AP1M2, AP-1 complex subunit mu-2, Sus scrofa [I3LE99]

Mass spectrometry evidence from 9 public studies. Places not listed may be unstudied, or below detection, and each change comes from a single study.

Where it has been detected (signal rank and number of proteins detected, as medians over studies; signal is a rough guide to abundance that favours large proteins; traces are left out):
- pancreatic ductal organoids: #950 of 8300 (1 study)
- stomach pylorus: #600 of 3000 (1 study)
- stomach fundus: #770 of 2400 (1 study)
- anterior pituitary cells: #1300 of 6400 (1 study)
- distal colon: #930 of 3200 (1 study)
- ileum: #1000 of 3300 (1 study)
- duodenum: #1100 of 3500 (1 study)
- pancreas: #1700 of 6500 (2 studies, 1300 to 2000)
- cecum: #1400 of 3500 (1 study)
- endometrium: #1700 of 5100 (1 study)
- jejunum: #1500 of 3500 (1 study)
- proximal colon: #1500 of 3500 (1 study)
- lung: #3000 of 6100 (1 study)
- lung: #2900 of 4600 (1 study)

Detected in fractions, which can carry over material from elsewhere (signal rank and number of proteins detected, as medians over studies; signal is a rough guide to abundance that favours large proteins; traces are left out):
- gastric parietal cells, stimulation-associated vesicles: #590 of 2400 (1 study)
- gastric parietal cells, tubulovesicles: #620 of 2400 (1 study)